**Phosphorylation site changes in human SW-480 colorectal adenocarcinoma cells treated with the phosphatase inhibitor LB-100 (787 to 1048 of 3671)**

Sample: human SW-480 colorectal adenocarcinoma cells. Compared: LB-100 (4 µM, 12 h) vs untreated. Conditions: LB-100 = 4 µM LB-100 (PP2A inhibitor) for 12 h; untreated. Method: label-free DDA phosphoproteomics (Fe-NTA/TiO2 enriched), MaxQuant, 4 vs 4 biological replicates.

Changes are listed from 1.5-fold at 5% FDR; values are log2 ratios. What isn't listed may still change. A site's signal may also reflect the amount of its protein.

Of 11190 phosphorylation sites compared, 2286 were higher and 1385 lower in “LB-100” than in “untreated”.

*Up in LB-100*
Gene	Site	Protein id	Description	Log2 ratio	Replicates agreeing
MKI67	T1841	P46013	Proliferation marker protein Ki-67	+1.9	4/4
RRP1B	S452	Q14684	Ribosomal RNA processing protein 1 homolog B	+1.9	4/4
SHROOM2	S377	Q13796	Protein Shroom2	+1.9	4/4
RTF1	S697	Q92541	RNA polymerase-associated protein RTF1 homolog	+1.9	4/4
MKI67	T1764	P46013	Proliferation marker protein Ki-67	+1.8	4/4
CPEB4	S255	Q17RY0	Cytoplasmic polyadenylation element-binding protein 4	+1.8	4/4
TPR	T1692	P12270	Nucleoprotein TPR	+1.8	4/4
ACIN1	S825	Q9UKV3	Apoptotic chromatin condensation inducer in the nucleus	+1.8	4/4
AFAP1L2	S344	Q8N4X5	Actin filament-associated protein 1-like 2	+1.8	4/4
MAP7	T231	Q14244	Ensconsin	+1.8	4/4
CEP170	S1198	Q5SW79	Centrosomal protein of 170 kDa	+1.8	4/4
PAICS	S27	P22234	Bifunctional phosphoribosylaminoimidazole carboxylase/phosphoribosylaminoimidazole succinocarboxamide synthetase	+1.8	4/4
TPR	T2137	P12270	Nucleoprotein TPR	+1.8	4/4
MAP2K3	S3	P46734	Dual specificity mitogen-activated protein kinase kinase 3	+1.8	4/4
LRRC41	S276	Q15345	Leucine-rich repeat-containing protein 41	+1.8	2/2
MKI67	S2793	P46013	Proliferation marker protein Ki-67	+1.8	4/4
UTP14A	S437	Q9BVJ6	U3 small nucleolar RNA-associated protein 14 homolog A	+1.8	4/4
TNKS1BP1	S1545	Q9C0C2	182 kDa tankyrase-1-binding protein	+1.8	4/4
TUBGCP3	S896	Q96CW5	Gamma-tubulin complex component 3	+1.8	4/4
MELK	T478	Q14680	Maternal embryonic leucine zipper kinase	+1.8	3/3
MKI67	S3042	P46013	Proliferation marker protein Ki-67	+1.8	4/4
PHF6	S138	Q8IWS0	PHD finger protein 6	+1.8	3/3
MKI67	T1503	P46013	Proliferation marker protein Ki-67	+1.8	4/4
MKI67	S538	P46013	Proliferation marker protein Ki-67	+1.8	4/4
TMEM41B	T18	Q5BJD5	Transmembrane protein 41B	+1.8	4/4
SMARCA5/SMARCA1	S755	O60264	SWI/SNF-related matrix-associated actin-dependent regulator of chromatin subfamily A member 5	+1.8	4/4
ANKLE2	Y918	Q86XL3	Ankyrin repeat and LEM domain-containing protein 2	+1.8	4/4
UBAP1	S146	Q9NZ09	Ubiquitin-associated protein 1	+1.8	4/4
MKI67	T1193	P46013	Proliferation marker protein Ki-67	+1.8	4/4
JUN	S58	P05412	Transcription factor Jun	+1.8	2/2
KRT8	S34	P05787	Keratin, type II cytoskeletal 8	+1.8	4/4
EPHA2	T593	P29317	Ephrin type-A receptor 2	+1.8	2/2
KRT8	S27	P05787	Keratin, type II cytoskeletal 8	+1.8	4/4
IRS2	S560	Q9Y4H2	Insulin receptor substrate 2	+1.8	4/4
SCYL2	S677	Q6P3W7	SCY1-like protein 2	+1.8	4/4
KRT8	S475	P05787	Keratin, type II cytoskeletal 8	+1.8	4/4
HUWE1	S1084	Q7Z6Z7	E3 ubiquitin-protein ligase HUWE1	+1.8	3/3
VEZF1	S256	Q14119	Vascular endothelial zinc finger 1	+1.8	3/3
RBM39	S127	Q14498	RNA-binding protein 39	+1.8	4/4
GMPS	T318	P49915	GMP synthase [glutamine-hydrolyzing]	+1.8	3/3
PRKRA	S167	O75569	Interferon-inducible double-stranded RNA-dependent protein kinase activator A	+1.8	4/4
MARK2	S40	Q7KZI7	Serine/threonine-protein kinase MARK2	+1.8	4/4
AIF1L	S134	Q9BQI0	Allograft inflammatory factor 1-like	+1.8	4/4
RAB11FIP1	S435	Q6WKZ4	Rab11 family-interacting protein 1	+1.8	4/4
PHC3	S842	Q8NDX5	Polyhomeotic-like protein 3	+1.8	4/4
MTDH	T143	Q86UE4	Protein LYRIC	+1.8	4/4
SZRD1	S105	Q7Z422	SUZ RNA-binding domain-containing	+1.8	4/4
STRN	S376	O43815	Striatin	+1.8	4/4
NIFK	T279	Q9BYG3	MKI67 FHA domain-interacting nucleolar phosphoprotein	+1.8	4/4
MAP7D3	S229	Q8IWC1	MAP7 domain-containing protein 3	+1.8	2/2
ZNF845/ZNF281	S630	Q96IR2	Zinc finger protein 845	+1.8	2/2
KRT8	S24	P05787	Keratin, type II cytoskeletal 8	+1.8	4/4
EHMT2	S232	Q96KQ7	Histone-lysine N-methyltransferase EHMT2	+1.8	4/4
DLGAP5	T329	Q15398	Disks large-associated protein 5	+1.8	4/4
FAM120A	T428	Q9NZB2	Constitutive coactivator of PPAR-gamma-like protein 1	+1.8	4/4
TJP1	S402	Q07157	Tight junction protein 1	+1.8	4/4
DNTTIP2	T61	Q5QJE6	Deoxynucleotidyltransferase terminal-interacting protein 2	+1.8	4/4
ARHGAP11A	S285	Q6P4F7	Rho GTPase-activating protein 11A	+1.8	4/4
SH3BP4	S637	Q9P0V3	SH3 domain-binding protein 4	+1.8	3/3
CDR2L	T154	Q86X02	Cerebellar degeneration-related protein 2-like	+1.8	3/3
ADD1/ADD3	T724	P35611	Alpha-adducin	+1.8	4/4
ZNF740	T124	Q8NDX6	Zinc finger protein 740	+1.8	3/3
POLR1G	S172	O15446	DNA-directed RNA polymerase I subunit RPA34	+1.8	4/4
AP3D1	S658	O14617	AP-3 complex subunit delta-1	+1.8	4/4
SH3KBP1	T254	Q96B97	SH3 domain-containing kinase-binding protein 1	+1.8	4/4
MKI67	T2389	P46013	Proliferation marker protein Ki-67	+1.8	4/4
MADD	S921	Q8WXG6	MAP kinase-activating death domain protein	+1.8	4/4
LMNA	S22	P02545	Prelamin-A/C	+1.8	4/4
USP8	S452	P40818	Ubiquitin carboxyl-terminal hydrolase 8	+1.8	4/4
TNKS1BP1	T1282	Q9C0C2	182 kDa tankyrase-1-binding protein	+1.8	4/4
PCM1	T79	Q15154	Pericentriolar material 1 protein	+1.8	4/4
ESYT1	S963	Q9BSJ8	Extended synaptotagmin-1	+1.8	4/4
STIM2	S697	Q9P246	Stromal interaction molecule 2	+1.8	4/4
BOP1	T106	Q14137	Ribosome biogenesis protein BOP1	+1.8	4/4
JUN	S243	P05412	Transcription factor Jun	+1.8	4/4
NDRG1	S333	Q92597	Protein NDRG1	+1.8	4/4
AHNAK	S4960	Q09666	Neuroblast differentiation-associated protein AHNAK	+1.8	3/3
TJP2	T1027	Q9UDY2	Tight junction protein 2	+1.8	4/4
DDX3X	S83	O00571	ATP-dependent RNA helicase DDX3X	+1.8	3/3
PDCD6IP	S454	Q8WUM4	Programmed cell death 6-interacting protein	+1.8	4/4
RRP1B	T677	Q14684	Ribosomal RNA processing protein 1 homolog B	+1.7	4/4
EIF4G2	S17	P78344	Eukaryotic translation initiation factor 4 gamma 2	+1.7	3/3
HOOK3	S707	Q86VS8	Protein Hook homolog 3	+1.7	4/4
SMG7	T624	Q92540	Nonsense-mediated mRNA decay factor SMG7	+1.7	4/4
PPP1R2	S20	P41236	Protein phosphatase inhibitor 2	+1.7	4/4
ROCK2	T635	O75116	Rho-associated protein kinase 2	+1.7	4/4
MKI67	T2268	P46013	Proliferation marker protein Ki-67	+1.7	4/4
NDRG1	T366	Q92597	Protein NDRG1	+1.7	4/4
DOCK11	S12	Q5JSL3	Dedicator of cytokinesis protein 11	+1.7	4/4
PXN	S258	P49023	Paxillin	+1.7	4/4
RPS28	S23	P62857	Small ribosomal subunit protein eS28	+1.7	4/4
IQGAP1	T1434	P46940	Ras GTPase-activating-like protein IQGAP1	+1.7	3/3
EHBP1	S428	Q8NDI1	EH domain-binding protein 1	+1.7	4/4
KIF4A	S801	O95239	Chromosome-associated kinesin KIF4A	+1.7	4/4
MAP7	T277	Q14244	Ensconsin	+1.7	4/4
PUM1	T112	Q14671	Pumilio homolog 1	+1.7	4/4
SCAF4	S1004	O95104	SR-related and CTD-associated factor 4	+1.7	4/4
CDK16	S110	Q00536	Cyclin-dependent kinase 16	+1.7	2/2
INTS1	S1318	Q8N201	Integrator complex subunit 1	+1.7	4/4
CDK16/CDK17	S119	Q00536	Cyclin-dependent kinase 16	+1.7	4/4
PHLDA2	S42	Q53GA4	Pleckstrin homology-like domain family A member 2	+1.7	4/4
PPP1R14C	S25	Q8TAE6	Protein phosphatase 1 regulatory subunit 14C	+1.7	4/4
IK	S6	Q13123	Protein Red	+1.7	2/2
PYGB	S8	P11216	Glycogen phosphorylase, brain form	+1.7	4/4
ARAP1	S70	Q96P48	Arf-GAP with Rho-GAP domain, ANK repeat and PH domain-containing protein 1	+1.7	4/4
CTNNA1	T658	P35221	Catenin alpha-1	+1.7	4/4
KHDRBS1	S18	Q07666	KH domain-containing, RNA-binding, signal transduction-associated protein 1	+1.7	4/4
NUMB	S438	P49757	Protein numb homolog	+1.7	4/4
DNAJC1	S381	Q96KC8	DnaJ homolog subfamily C member 1	+1.7	3/3
ERRFI1	S251	Q9UJM3	ERBB receptor feedback inhibitor 1	+1.7	4/4
SRSF3	S5	P84103	Serine/arginine-rich splicing factor 3	+1.7	4/4
MKI67	T1747	P46013	Proliferation marker protein Ki-67	+1.7	4/4
C18orf21	S152	Q32NC0	UPF0711 protein C18orf21	+1.7	4/4
TBCC	S168	Q15814	Tubulin-specific chaperone C	+1.7	2/2
STMN1/STMN2	S46	P16949	Stathmin	+1.7	4/4
LRRC47	S431	Q8N1G4	Leucine-rich repeat-containing protein 47	+1.7	2/2
RPLP2	S79	P05387	Large ribosomal subunit protein P2	+1.7	4/4
NIFK	S230	Q9BYG3	MKI67 FHA domain-interacting nucleolar phosphoprotein	+1.7	4/4
NCAPG	S944	Q9BPX3	Condensin complex subunit 3	+1.7	4/4
THRAP3	S232	Q9Y2W1	Thyroid hormone receptor-associated protein 3	+1.7	4/4
MAP1B	T744	P46821	Microtubule-associated protein 1B	+1.7	4/4
CDC20	S51	Q12834	Cell division cycle protein 20 homolog	+1.7	4/4
TNKS1BP1	S836	Q9C0C2	182 kDa tankyrase-1-binding protein	+1.7	4/4
AKAP12	S483	Q02952	A-kinase anchor protein 12	+1.7	4/4
SCAF11	S1127	Q99590	Protein SCAF11	+1.7	3/3
PTBP1	S459	P26599	Polypyrimidine tract-binding protein 1	+1.7	4/4
MYBBP1A	S1308	Q9BQG0	Myb-binding protein 1A	+1.7	4/4
FAM83H	S1098	Q6ZRV2	Protein FAM83H	+1.7	2/2
CHAMP1	S223	Q96JM3	Chromosome alignment-maintaining phosphoprotein 1	+1.7	4/4
RRP1	T412	P56182	Ribosomal RNA processing protein 1 homolog A	+1.7	4/4
MCM4	T7	P33991	DNA replication licensing factor MCM4	+1.7	4/4

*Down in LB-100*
Symbol	Residue	Protein id	Name	Log2 ratio	Replicates agreeing
C2CD5	S659	Q86YS7	C2 domain-containing protein 5	-1.0	4/4
GIT1	S388	Q9Y2X7	ARF GTPase-activating protein GIT1	-1.0	4/4
IRX5	S246	P78411	Iroquois-class homeodomain protein IRX-5	-1.0	3/3
STT3B	S498	Q8TCJ2	Dolichyl-diphosphooligosaccharide--protein glycosyltransferase subunit STT3B	-1.0	4/4
UTP14A	S29	Q9BVJ6	U3 small nucleolar RNA-associated protein 14 homolog A	-1.0	4/4
TICRR	S1413	Q7Z2Z1	Treslin	-1.0	4/4
NSD2	S437	O96028	Histone-lysine N-methyltransferase NSD2	-1.0	3/3
ZC3H13	S137	Q5T200	Zinc finger CCCH domain-containing protein 13	-1.0	3/3
RETREG3	S320	Q86VR2	Reticulophagy regulator 3	-1.0	4/4
KAT5	S199	Q92993	Histone acetyltransferase KAT5	-1.0	4/4
ZC3H18	S78	Q86VM9	Zinc finger CCCH domain-containing protein 18	-1.0	4/4
BRD1	S21	O95696	Bromodomain-containing protein 1	-1.0	2/2
KIAA1958	S97	Q8N8K9	Uncharacterized protein KIAA1958	-1.0	2/2
PLEKHG3	S643	A1L390	Pleckstrin homology domain-containing family G member 3	-1.0	4/4
PRP4K	S142 and/or S144	Q13523	Serine/threonine-protein kinase PRP4 homolog	-1.0	4/4
ATRX	S1348	P46100	Transcriptional regulator ATRX	-1.0	4/4
KIF4A	S394	O95239	Chromosome-associated kinesin KIF4A	-1.0	4/4
PHRF1	S1360	Q9P1Y6	PHD and RING finger domain-containing protein 1	-1.0	4/4
GATAD2B	T120	Q8WXI9	Transcriptional repressor p66-beta	-1.0	4/4
DHX8	S226 and/or S228 and/or S230	Q14562	ATP-dependent RNA helicase DHX8	-1.0	4/4
SHROOM2	T1168	Q13796	Protein Shroom2	-1.0	2/2
KMT2B	S351	Q9UMN6	Histone-lysine N-methyltransferase 2B	-1.0	4/4
PSIP1	S177	O75475	PC4 and SFRS1-interacting protein	-1.0	4/4
CXXC5	T53	Q7LFL8	CXXC-type zinc finger protein 5	-1.0	4/4
HTATSF1	S714	O43719	17S U2 SnRNP complex component HTATSF1	-1.0	4/4
LMO7	S1593	Q8WWI1	LIM domain only protein 7	-1.0	4/4
TTYH3	S496	Q9C0H2	Protein tweety homolog 3	-1.0	4/4
NGFR	T293	P08138	Tumor necrosis factor receptor superfamily member 16	-1.0	3/3
PPHLN1	S92	Q8NEY8	Periphilin-1	-1.0	3/3
LEO1	S658	Q8WVC0	RNA polymerase-associated protein LEO1	-1.0	4/4
ZNF174	S174	Q15697	Zinc finger protein 174	-1.0	4/4
CLK1/CLK4	S341	P49759	Dual specificity protein kinase CLK1	-1.0	4/4
LMO7	S988	Q8WWI1	LIM domain only protein 7	-1.0	4/4
TEAD1	S11	P28347	Transcriptional enhancer factor TEF-1	-1.0	4/4
AFF4	S703	Q9UHB7	AF4/FMR2 family member 4	-1.0	2/2
LEMD3	Y258	Q9Y2U8	Inner nuclear membrane protein Man1	-1.0	3/3
SMARCA1	S119	P28370	SWI/SNF-related matrix-associated actin-dependent regulator of chromatin subfamily A member 1	-1.0	4/4
SSB	S225	P05455	Lupus La protein	-1.0	4/4
POLR2A	S1868	P24928	DNA-directed RNA polymerase II subunit RPB1	-1.0	3/3
AFDN	S1275	P55196	Afadin	-1.0	4/4
HECTD1	S1571	Q9ULT8	E3 ubiquitin-protein ligase HECTD1	-1.0	3/3
ARHGAP29	S357	Q52LW3	Rho GTPase-activating protein 29	-1.0	2/2
MAPT	S717	P10636	Microtubule-associated protein tau	-1.0	4/4
DHX9	S87	Q08211	ATP-dependent RNA helicase A	-1.0	4/4
ZNF608	S964	Q9ULD9	Zinc finger protein 608	-1.0	4/4
ADRA2C	S338	P18825	Alpha-2C adrenergic receptor	-1.0	3/3
CBX8	S191	Q9HC52	Chromobox protein homolog 8	-1.0	4/4
SORT1	S825	Q99523	Sortilin	-1.0	4/4
SCAF1	S738	Q9H7N4	Splicing factor, arginine/serine-rich 19	-1.0	4/4
NOL12	S139 and/or S140	Q9UGY1	Nucleolar protein 12	-1.0	2/2
SRSF8	S158	Q9BRL6	Serine/arginine-rich splicing factor 8	-1.0	4/4
BRD9	S566	Q9H8M2	Bromodomain-containing protein 9	-1.0	3/3
PHF14	T287	O94880	PHD finger protein 14	-1.0	4/4
PROX1	S291	Q92786	Prospero homeobox protein 1	-1.0	3/3
PHRF1	S1371	Q9P1Y6	PHD and RING finger domain-containing protein 1	-1.0	4/4
NCL	S153	P19338	Nucleolin	-1.0	4/4
PROX1	S199	Q92786	Prospero homeobox protein 1	-1.0	4/4
NKAP	T161	Q8N5F7	NF-kappa-B-activating protein	-1.0	3/3
RNF6	S191	Q9Y252	E3 ubiquitin-protein ligase RNF6	-1.0	3/3
PDE4D	S715	Q08499	3',5'-cyclic-AMP phosphodiesterase 4D	-1.0	2/2
LEO1	S151 and/or S154	Q8WVC0	RNA polymerase-associated protein LEO1	-1.0	4/4
MPHOSPH8	S164	Q99549	M-phase phosphoprotein 8	-1.0	4/4
NGDN	S143	Q8NEJ9	Neuroguidin	-1.0	4/4
RBM23	S128	Q86U06	Probable RNA-binding protein 23	-1.0	3/3
SHROOM2	S1169	Q13796	Protein Shroom2	-1.0	4/4
GLI3	S664	P10071	Transcriptional activator GLI3	-1.0	4/4
NCOR2	S939	Q9Y618	Nuclear receptor corepressor 2	-1.0	4/4
HDAC2	S424	Q92769	Histone deacetylase 2	-1.0	4/4
SRRM1	S560	Q8IYB3	Serine/arginine repetitive matrix protein 1	-1.0	4/4
SRRM1	S562	Q8IYB3	Serine/arginine repetitive matrix protein 1	-1.0	4/4
NKAP	S157	Q8N5F7	NF-kappa-B-activating protein	-1.0	4/4
ZBTB46	S234	Q86UZ6	Zinc finger and BTB domain-containing protein 46	-1.0	3/3
SCRIB	S1306	Q14160	Protein scribble homolog	-1.0	4/4
NOL8	T888	Q76FK4	Nucleolar protein 8	-1.0	4/4
ZC3H18	S46	Q86VM9	Zinc finger CCCH domain-containing protein 18	-1.0	4/4
TFPT	S249 and/or S252	P0C1Z6	TCF3 fusion partner	-1.0	4/4
MDC1	S495 and/or S498	Q14676	Mediator of DNA damage checkpoint protein 1	-1.0	4/4
TFPT	S180	P0C1Z6	TCF3 fusion partner	-1.0	4/4
AFDN	T1232	P55196	Afadin	-1.0	4/4
TOR1AIP1	S156	Q5JTV8	Torsin-1A-interacting protein 1	-1.0	4/4
TRA2A	S20	Q13595	Transformer-2 protein homolog alpha	-1.0	4/4
SCRIB	S1220	Q14160	Protein scribble homolog	-1.0	4/4
ELK3	S396	P41970	ETS domain-containing protein Elk-3	-1.0	2/2
NCOR2	S2054	Q9Y618	Nuclear receptor corepressor 2	-1.0	4/4
AFF4	S1055	Q9UHB7	AF4/FMR2 family member 4	-1.0	4/4
AKAP8	S328	O43823	A-kinase anchor protein 8	-1.0	4/4
PKP4	S75	Q99569	Plakophilin-4	-1.0	3/3
BUD13	S197	Q9BRD0	BUD13 homolog	-1.0	4/4
PSIP1	S129	O75475	PC4 and SFRS1-interacting protein	-1.0	4/4
DOT1L	S1104	Q8TEK3	Histone-lysine N-methyltransferase, H3 lysine-79 specific	-1.0	3/3
COIL	S566	P38432	Coilin	-1.0	4/4
GAS2L2	S691	Q8NHY3	GAS2-like protein 2	-1.0	4/4
BLTP1	S4124	Q2LD37	Bridge-like lipid transfer protein family member 1	-1.0	4/4
SRRM2	S1818	Q9UQ35	Serine/arginine repetitive matrix protein 2	-1.0	4/4
CCDC61	T285	Q9Y6R9	Centrosomal protein CCDC61	-1.0	3/3
LMNB2	S5	Q03252	Lamin-B2	-1.0	2/2
SF3A1	S329	Q15459	Splicing factor 3A subunit 1	-1.0	4/4
SEC62	T375	Q99442	Translocation protein SEC62	-1.0	4/4
IWS1	S398	Q96ST2	Protein IWS1 homolog	-1.0	4/4
PCM1	S1776	Q15154	Pericentriolar material 1 protein	-1.0	4/4
SCAF1	S719	Q9H7N4	Splicing factor, arginine/serine-rich 19	-1.0	4/4
ZNF362	S404	Q5T0B9	Zinc finger protein 362	-1.0	4/4
UBL7	S246	Q96S82	Ubiquitin-like protein 7	-1.0	4/4
DDX42	S96	Q86XP3	ATP-dependent RNA helicase DDX42	-0.9	2/2
OCLN	S408	Q16625	Occludin	-0.9	4/4
KRI1	S136	Q8N9T8	Protein KRI1 homolog	-0.9	4/4
CLK1	S140	P49759	Dual specificity protein kinase CLK1	-0.9	4/4
TMX2	S288	Q9Y320	Thioredoxin-related transmembrane protein 2	-0.9	4/4
PHF2	S474	O75151	Lysine-specific demethylase PHF2	-0.9	4/4
TTF1	S872	Q15361	Transcription termination factor 1	-0.9	2/2
CCDC71	S264	Q8IV32	Coiled-coil domain-containing protein 71	-0.9	3/3
BCOR	S423	Q6W2J9	BCL-6 corepressor	-0.9	4/4
CENPC	S709	Q03188	Centromere protein C	-0.9	4/4
CCDC86	S102	Q9H6F5	Coiled-coil domain-containing protein 86	-0.9	4/4
CIT	S582	O14578	Citron Rho-interacting kinase	-0.9	2/2
ZMYM2	T1376	Q9UBW7	Zinc finger MYM-type protein 2	-0.9	4/4
CENPT	S397	Q96BT3	Centromere protein T	-0.9	3/3
NEO1	S1194	Q92859	Neogenin	-0.9	4/4
CBY1	S20	Q9Y3M2	Protein chibby homolog 1	-0.9	3/3
EP400	S736	Q96L91	E1A-binding protein p400	-0.9	4/4
MDC1	S780	Q14676	Mediator of DNA damage checkpoint protein 1	-0.9	4/4
ZC3H18	S118	Q86VM9	Zinc finger CCCH domain-containing protein 18	-0.9	4/4
PTOV1	S53	Q86YD1	Prostate tumor-overexpressed gene 1 protein	-0.9	3/3
ZNF318	S2101	Q5VUA4	Zinc finger protein 318	-0.9	4/4
MSH6	S261	P52701	DNA mismatch repair protein Msh6	-0.9	4/4
CEBPD	S191	P49716	CCAAT/enhancer-binding protein delta	-0.9	3/3
BUD13	S139	Q9BRD0	BUD13 homolog	-0.9	4/4
SRRM2	S1014	Q9UQ35	Serine/arginine repetitive matrix protein 2	-0.9	4/4
USP36	S952	Q9P275	Ubiquitin carboxyl-terminal hydrolase 36	-0.9	4/4
WIZ	S1134	O95785	Protein Wiz	-0.9	4/4
ERBB2	S1054	P04626	Receptor tyrosine-protein kinase erbB-2	-0.9	4/4